Title: SUN2 (Sad1 and UNC84 domain containing 2), Canis lupus

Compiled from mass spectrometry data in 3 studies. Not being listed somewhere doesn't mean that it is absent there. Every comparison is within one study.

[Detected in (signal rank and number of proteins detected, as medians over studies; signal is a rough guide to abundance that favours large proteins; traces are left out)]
* mammary tumor — no. 420 of 2000 (1 study)
* endothelial colony-forming cells — no. 1500 of 7200 (1 study)

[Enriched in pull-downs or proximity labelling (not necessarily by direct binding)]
* anti-GFP pull-downs from MDCK-C7 cells expressing tagged human claudins or GFP | claudin 15 pull-down vs GFP alone | 2.9-fold (n=4)